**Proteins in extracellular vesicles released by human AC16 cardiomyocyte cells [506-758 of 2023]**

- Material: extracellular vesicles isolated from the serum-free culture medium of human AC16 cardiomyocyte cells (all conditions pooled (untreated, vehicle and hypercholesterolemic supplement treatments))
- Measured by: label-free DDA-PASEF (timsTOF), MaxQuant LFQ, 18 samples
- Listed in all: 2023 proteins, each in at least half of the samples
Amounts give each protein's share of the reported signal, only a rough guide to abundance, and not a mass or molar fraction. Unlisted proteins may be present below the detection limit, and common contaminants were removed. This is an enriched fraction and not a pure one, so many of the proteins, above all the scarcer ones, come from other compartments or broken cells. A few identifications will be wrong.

| gene | name | amount (%) |
| --- | --- | --- |
| DDX3X/DDX3Y | ATP-dependent RNA helicase DDX3X | 0.036 |
| DCTN2 | Dynactin subunit 2 | 0.036 |
| UAP1 | UDP-N-acetylhexosamine pyrophosphorylase | 0.036 |
| SPTBN1 | Spectrin beta chain, non-erythrocytic 1 | 0.035 |
| CD109 | CD109 antigen | 0.035 |
| CSPG4 | Chondroitin sulfate proteoglycan 4 | 0.035 |
| MARS1 | Methionine--tRNA ligase, cytoplasmic | 0.035 |
| FLII | Protein flightless-1 homolog | 0.035 |
| PSMD7 | 26S proteasome non-ATPase regulatory subunit 7 | 0.035 |
| YKT6 | Synaptobrevin homolog YKT6 | 0.035 |
| RRM1 | Ribonucleoside-diphosphate reductase large subunit | 0.035 |
| STAT1 | Signal transducer and activator of transcription 1-alpha/beta | 0.035 |
| ECM1 | Extracellular matrix protein 1 | 0.035 |
| SERPINH1 | Serpin H1 | 0.034 |
| MTPN | Myotrophin | 0.034 |
| PABPC4 | Polyadenylate-binding protein 4 | 0.034 |
| NID2 | Nidogen-2 | 0.034 |
| IMPDH2 | Inosine-5'-monophosphate dehydrogenase 2 | 0.034 |
| SNRNP200 | U5 small nuclear ribonucleoprotein 200 kDa helicase | 0.034 |
| FBLN1 | Fibulin-1 | 0.034 |
| HMGA2 | High mobility group protein HMGI-C | 0.034 |
| QARS1 | Glutamine--tRNA ligase | 0.034 |
| PSME3 | Proteasome activator complex subunit 3 | 0.033 |
| HSPH1 | Heat shock protein 105 kDa | 0.033 |
| SPARC | SPARC | 0.033 |
| LRP1 | Prolow-density lipoprotein receptor-related protein 1 | 0.033 |
| CHMP4B | Charged multivesicular body protein 4b | 0.033 |
| HMGB1 | High mobility group protein B1 | 0.033 |
| VCAN | Versican core protein | 0.033 |
| ACTR2 | Actin-related protein 2 | 0.033 |
| DIS3 | Exosome complex exonuclease RRP44 | 0.033 |
| SCAMP3 | Secretory carrier-associated membrane protein 3 | 0.033 |
| DEK | Protein DEK | 0.032 |
| USP5 | Ubiquitin carboxyl-terminal hydrolase 5 | 0.032 |
| SLC1A5 | Neutral amino acid transporter B(0) | 0.032 |
| SNRPA1 | U2 small nuclear ribonucleoprotein A' | 0.032 |
| KIF5B | Kinesin-1 heavy chain | 0.032 |
| PSMD14 | 26S proteasome non-ATPase regulatory subunit 14 | 0.032 |
| MTCL1/MTCL2 | Microtubule cross-linking factor 1 | 0.032 |
| LUZP1 | Leucine zipper protein 1 | 0.032 |
| ANXA7 | Annexin A7 | 0.032 |
| EIF2A | Eukaryotic translation initiation factor 2A | 0.032 |
| HSPA9 | Stress-70 protein, mitochondrial | 0.032 |
| FARSA | Phenylalanine--tRNA ligase alpha subunit | 0.032 |
| PRKAR1A | cAMP-dependent protein kinase type I-alpha regulatory subunit | 0.032 |
| NIBAN2 | Protein Niban 2 | 0.032 |
| TAGLN2 | Transgelin-2 | 0.032 |
| PSMD13 | 26S proteasome non-ATPase regulatory subunit 13 | 0.032 |
| EMILIN2 | EMILIN-2 | 0.031 |
| CDC37 | Hsp90 co-chaperone Cdc37 | 0.031 |
| SOD1 | Superoxide dismutase [Cu-Zn] | 0.031 |
| MDH1 | Malate dehydrogenase, cytoplasmic | 0.031 |
| KPNA2 | Importin subunit alpha-1 | 0.031 |
| DNAJA2 | DnaJ homolog subfamily A member 2 | 0.031 |
| DPYSL3 | Dihydropyrimidinase-related protein 3 | 0.031 |
| EHD2 | EH domain-containing protein 2 | 0.031 |
| SPOCK1 | Testican-1 | 0.031 |
| SDC4 | Syndecan-4 | 0.031 |
| VAT1 | Synaptic vesicle membrane protein VAT-1 homolog | 0.031 |
| EIF3M | Eukaryotic translation initiation factor 3 subunit M | 0.031 |
| RBM39 | RNA-binding protein 39 | 0.031 |
| ATP6V1E1 | V-type proton ATPase subunit E 1 | 0.031 |
| MCM4 | DNA replication licensing factor MCM4 | 0.031 |
| EWSR1 | RNA-binding protein EWS | 0.031 |
| ATP6V1A | V-type proton ATPase catalytic subunit A | 0.031 |
| HNRNPM | Heterogeneous nuclear ribonucleoprotein M | 0.031 |
| TBCE | Tubulin-specific chaperone E | 0.031 |
| PRPF19 | Pre-mRNA-processing factor 19 | 0.03 |
| DDX5 | Probable ATP-dependent RNA helicase DDX5 | 0.03 |
| RCC1 | Regulator of chromosome condensation | 0.03 |
| PCBP1 | Poly(rC)-binding protein 1 | 0.03 |
| NUP93 | Nuclear pore complex protein Nup93 | 0.03 |
| ITGA3 | Integrin alpha-3 | 0.03 |
| GDI2 | Rab GDP dissociation inhibitor beta | 0.03 |
| SEC22B | Vesicle-trafficking protein SEC22b | 0.03 |
| H1-10 | Histone H1.10 | 0.03 |
| CBX3 | Chromobox protein homolog 3 | 0.03 |
| CPNE1 | Copine-1 | 0.03 |
| P4HA1 | Prolyl 4-hydroxylase subunit alpha-1 | 0.03 |
| EIF5A/EIF5A2/EIF5AL1 | Eukaryotic translation initiation factor 5A-1 | 0.03 |
| CDH13 | Cadherin-13 | 0.03 |
| ATP1B3 | Sodium/potassium-transporting ATPase subunit beta-3 | 0.03 |
| EIF2S2 | Eukaryotic translation initiation factor 2 subunit 2 | 0.03 |
| CCAR1 | Cell division cycle and apoptosis regulator protein 1 | 0.029 |
| CAND1 | Cullin-associated NEDD8-dissociated protein 1 | 0.029 |
| BRCC3 | Lys-63-specific deubiquitinase BRCC36 | 0.029 |
| RTRAF | RNA transcription, translation and transport factor protein | 0.029 |
| IGF2R | Cation-independent mannose-6-phosphate receptor | 0.029 |
| PTPN11 | Tyrosine-protein phosphatase non-receptor type 11 | 0.029 |
| SSBP1 | Single-stranded DNA-binding protein, mitochondrial | 0.029 |
| PYGB | Glycogen phosphorylase, brain form | 0.029 |
| DYNC1LI2 | Cytoplasmic dynein 1 light intermediate chain 2 | 0.029 |
| PSMD8 | 26S proteasome non-ATPase regulatory subunit 8 | 0.029 |
| RECQL | ATP-dependent DNA helicase Q1 | 0.029 |
| PRKDC | DNA-dependent protein kinase catalytic subunit | 0.029 |
| CPNE3 | Copine-3 | 0.029 |
| ARPC4 | Actin-related protein 2/3 complex subunit 4 | 0.029 |
| CAD | Multifunctional protein CAD | 0.029 |
| ARPC1B | Actin-related protein 2/3 complex subunit 1B | 0.029 |
| PFKL | ATP-dependent 6-phosphofructokinase, liver type | 0.029 |
| DNM2 | Dynamin-2 | 0.029 |
| NMT1 | Glycylpeptide N-tetradecanoyltransferase 1 | 0.028 |
| LUC7L2/FMC1 | Putative RNA-binding protein Luc7-like 2 | 0.028 |
| IGSF8 | Immunoglobulin superfamily member 8 | 0.028 |
| DNPEP | Aspartyl aminopeptidase | 0.028 |
| CAPZB | F-actin-capping protein subunit beta | 0.028 |
| MYH14 | Myosin-14 | 0.028 |
| PLXNB2 | Plexin-B2 | 0.028 |
| NIBAN1 | Protein Niban 1 | 0.028 |
| CDC42 | Cell division control protein 42 homolog | 0.028 |
| RDX | Radixin | 0.028 |
| CCDC80 | Coiled-coil domain-containing protein 80 | 0.028 |
| SF3B5 | Splicing factor 3B subunit 5 | 0.028 |
| SF3B2 | Splicing factor 3B subunit 2 | 0.028 |
| RNH1 | Ribonuclease inhibitor | 0.027 |
| EIF4G1 | Eukaryotic translation initiation factor 4 gamma 1 | 0.027 |
| MCM6 | DNA replication licensing factor MCM6 | 0.027 |
| YWHAB | 14-3-3 protein beta/alpha | 0.027 |
| LAMA2 | Laminin subunit alpha-2 | 0.027 |
| XIRP2 | Xin actin-binding repeat-containing protein 2 | 0.027 |
| DDX39B | Spliceosome RNA helicase DDX39B | 0.027 |
| RANGAP1 | Ran GTPase-activating protein 1 | 0.027 |
| VAMP3 | Vesicle-associated membrane protein 3 | 0.027 |
| DDX1 | ATP-dependent RNA helicase DDX1 | 0.027 |
| DBNL | Drebrin-like protein | 0.027 |
| HSPA4 | Heat shock 70 kDa protein 4 | 0.027 |
| PFN2 | Profilin-2 | 0.027 |
| NRP1 | Neuropilin-1 | 0.027 |
| FKBP3 | Peptidyl-prolyl cis-trans isomerase FKBP3 | 0.026 |
| TSPAN6 | Tetraspanin-6 | 0.026 |
| PGD | 6-phosphogluconate dehydrogenase, decarboxylating | 0.026 |
| HAT1 | Histone acetyltransferase type B catalytic subunit | 0.026 |
| RAB5C | Ras-related protein Rab-5C | 0.026 |
| SRP68 | Signal recognition particle subunit SRP68 | 0.026 |
| HNRNPH3 | Heterogeneous nuclear ribonucleoprotein H3 | 0.026 |
| EHD4 | EH domain-containing protein 4 | 0.026 |
| AP2B1 | AP-2 complex subunit beta | 0.026 |
| RRBP1 | Ribosome-binding protein 1 | 0.026 |
| GLG1 | Golgi apparatus protein 1 | 0.026 |
| SUPT5H | Transcription elongation factor SPT5 | 0.026 |
| HNRNPUL2 | Heterogeneous nuclear ribonucleoprotein U-like protein 2 | 0.026 |
| RPA3 | Replication protein A 14 kDa subunit | 0.026 |
| EIF3K | Eukaryotic translation initiation factor 3 subunit K | 0.026 |
| SET/SETSIP | Protein SET | 0.026 |
| ABI3BP | Target of Nesh-SH3 | 0.026 |
| GMPS | GMP synthase [glutamine-hydrolyzing] | 0.025 |
| MAST4 | Microtubule-associated serine/threonine-protein kinase 4 | 0.025 |
| CTNNA1 | Catenin alpha-1 | 0.025 |
| MAT2A | S-adenosylmethionine synthase isoform type-2 | 0.025 |
| ACOT7 | Cytosolic acyl coenzyme A thioester hydrolase | 0.025 |
| UGP2 | UTP--glucose-1-phosphate uridylyltransferase | 0.025 |
| SF3B1 | Splicing factor 3B subunit 1 | 0.025 |
| MCM3 | DNA replication licensing factor MCM3 | 0.025 |
| DCTN1 | Dynactin subunit 1 | 0.025 |
| SH3GL1 | Endophilin-A2 | 0.025 |
| ALDH3A2 | Aldehyde dehydrogenase family 3 member A2 | 0.025 |
| TUBB3 | Tubulin beta-3 chain | 0.025 |
| RBBP7 | Histone-binding protein RBBP7 | 0.025 |
| PPP1CC | Serine/threonine-protein phosphatase PP1-gamma catalytic subunit | 0.024 |
| SFRP1 | Secreted frizzled-related protein 1 | 0.024 |
| PTBP1 | Polypyrimidine tract-binding protein 1 | 0.024 |
| ANGPTL2 | Angiopoietin-related protein 2 | 0.024 |
| GDI1 | Rab GDP dissociation inhibitor alpha | 0.024 |
| COPS4 | COP9 signalosome complex subunit 4 | 0.024 |
| ARCN1 | Coatomer subunit delta | 0.024 |
| RCC2 | Protein RCC2 | 0.024 |
| ERH | Enhancer of rudimentary homolog | 0.024 |
| ADAM10 | Disintegrin and metalloproteinase domain-containing protein 10 | 0.024 |
| IGFBP7 | Insulin-like growth factor-binding protein 7 | 0.024 |
| CAPZA2 | F-actin-capping protein subunit alpha-2 | 0.024 |
| ANXA4 | Annexin A4 | 0.024 |
| FUS | RNA-binding protein FUS | 0.024 |
| UBR4 | E3 ubiquitin-protein ligase UBR4 | 0.024 |
| TARS1 | Threonine--tRNA ligase 1, cytoplasmic | 0.024 |
| SNX6 | Sorting nexin-6 | 0.024 |
| HDAC1 | Histone deacetylase 1 | 0.024 |
| RAB14 | Ras-related protein Rab-14 | 0.024 |
| PARK7 | Parkinson disease protein 7 | 0.024 |
| SEC23A | Protein transport protein Sec23A | 0.023 |
| RPS29 | Small ribosomal subunit protein uS14 | 0.023 |
| SRSF7 | Serine/arginine-rich splicing factor 7 | 0.023 |
| DBN1 | Drebrin | 0.023 |
| EIF4A2 | Eukaryotic initiation factor 4A-II | 0.023 |
| ELAVL1 | ELAV-like protein 1 | 0.023 |
| SMC2 | Structural maintenance of chromosomes protein 2 | 0.023 |
| CDKN2A | Cyclin-dependent kinase inhibitor 2A | 0.023 |
| FSCN1 | Fascin | 0.023 |
| AIMP2 | Aminoacyl tRNA synthase complex-interacting multifunctional protein 2 | 0.023 |
| FSTL1 | Follistatin-related protein 1 | 0.023 |
| ABCE1 | ATP-binding cassette sub-family E member 1 | 0.023 |
| STAU1 | Double-stranded RNA-binding protein Staufen homolog 1 | 0.023 |
| ACTL6A | Actin-like protein 6A | 0.023 |
| MCM5 | DNA replication licensing factor MCM5 | 0.023 |
| HP1BP3 | Heterochromatin protein 1-binding protein 3 | 0.023 |
| FLOT1 | Flotillin-1 | 0.023 |
| ENO2 | Gamma-enolase | 0.023 |
| ATP2B4 | Plasma membrane calcium-transporting ATPase 4 | 0.022 |
| ATL3 | Atlastin-3 | 0.022 |
| ACO2 | Aconitate hydratase, mitochondrial | 0.022 |
| PTN | Pleiotrophin | 0.022 |
| TUBB1 | Tubulin beta-1 chain | 0.022 |
| AIMP1 | Aminoacyl tRNA synthase complex-interacting multifunctional protein 1 | 0.022 |
| PPP1CB | Serine/threonine-protein phosphatase PP1-beta catalytic subunit | 0.022 |
| CTPS1 | CTP synthase 1 | 0.022 |
| TSPAN9 | Tetraspanin-9 | 0.022 |
| CEMIP | Cell migration-inducing and hyaluronan-binding protein | 0.022 |
| SRSF11 | Serine/arginine-rich splicing factor 11 | 0.022 |
| EIF5B | Eukaryotic translation initiation factor 5B | 0.022 |
| TXN | Thioredoxin | 0.022 |
| RRAS | Ras-related protein R-Ras | 0.022 |
| EIF3G | Eukaryotic translation initiation factor 3 subunit G | 0.022 |
| VCL | Vinculin | 0.022 |
| EMG1 | Ribosomal RNA small subunit methyltransferase NEP1 | 0.022 |
| DNAJB1 | DnaJ homolog subfamily B member 1 | 0.021 |
| METAP2 | Methionine aminopeptidase 2 | 0.021 |
| ADH5 | Alcohol dehydrogenase class-3 | 0.021 |
| TARDBP | TAR DNA-binding protein 43 | 0.021 |
| IPO7 | Importin-7 | 0.021 |
| HMGN2/HMGN3 | Non-histone chromosomal protein HMG-17 | 0.021 |
| DDX19A | ATP-dependent RNA helicase DDX19A | 0.021 |
| DERA | Deoxyribose-phosphate aldolase | 0.021 |
| PXN | Paxillin | 0.021 |
| PTK7 | Inactive tyrosine-protein kinase 7 | 0.021 |
| MATN2 | Matrilin-2 | 0.021 |
| VPS37B | Vacuolar protein sorting-associated protein 37B | 0.021 |
| MDH2 | Malate dehydrogenase, mitochondrial | 0.021 |
| MAP2K1 | Dual specificity mitogen-activated protein kinase kinase 1 | 0.021 |
| ARPC3 | Actin-related protein 2/3 complex subunit 3 | 0.021 |
| AP2A1 | AP-2 complex subunit alpha-1 | 0.021 |
| CSNK2A1/CSNK2A3 | Casein kinase II subunit alpha | 0.021 |
| ARL6IP1 | ADP-ribosylation factor-like protein 6-interacting protein 1 | 0.021 |
| OGA | Protein O-GlcNAcase | 0.021 |
| SH3BGRL3 | SH3 domain-binding glutamic acid-rich-like protein 3 | 0.021 |
| ST13/ST13P5/ST13P4 | Hsc70-interacting protein | 0.021 |
| CEP55 | Centrosomal protein of 55 kDa | 0.021 |
| EIF6 | Eukaryotic translation initiation factor 6 | 0.021 |
| SLC2A1 | Solute carrier family 2, facilitated glucose transporter member 1 | 0.02 |
| LAP3 | Cytosol aminopeptidase | 0.02 |
| DYNLL1 | Dynein light chain 1, cytoplasmic | 0.02 |
| PDIA4 | Protein disulfide-isomerase A4 | 0.02 |
| SAR1A | Small COPII coat GTPase SAR1A | 0.02 |
| SLC16A3 | Monocarboxylate transporter 4 | 0.02 |
| BGN | Biglycan | 0.02 |
| RPA2 | Replication protein A 32 kDa subunit | 0.02 |
| LOX | Protein-lysine 6-oxidase | 0.02 |
| PSMD4 | 26S proteasome non-ATPase regulatory subunit 4 | 0.02 |
| LAMP1 | Lysosome-associated membrane glycoprotein 1 | 0.02 |
| M6PR | Cation-dependent mannose-6-phosphate receptor | 0.02 |
| SEC31A | Protein transport protein Sec31A | 0.02 |
| SMARCC2 | SWI/SNF complex subunit SMARCC2 | 0.02 |
| NUP43 | Nucleoporin Nup43 | 0.02 |
| SERPINE2 | Glia-derived nexin | 0.02 |
| TIMP1 | Metalloproteinase inhibitor 1 | 0.02 |